## rpl29.L 60S ribosomal protein L29 in Xenopus laevis

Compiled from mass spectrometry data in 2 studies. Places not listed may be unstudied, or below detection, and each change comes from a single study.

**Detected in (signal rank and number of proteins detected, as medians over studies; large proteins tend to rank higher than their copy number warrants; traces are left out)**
D11 blastomere	rank 190 of 430 (1 study)
oocytes	rank 990 of 5100 (1 study)

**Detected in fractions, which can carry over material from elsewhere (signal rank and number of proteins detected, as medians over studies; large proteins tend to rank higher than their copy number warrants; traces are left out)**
D11 blastomere, aspirated subcellular portion	rank 130 of 1200 (1 study)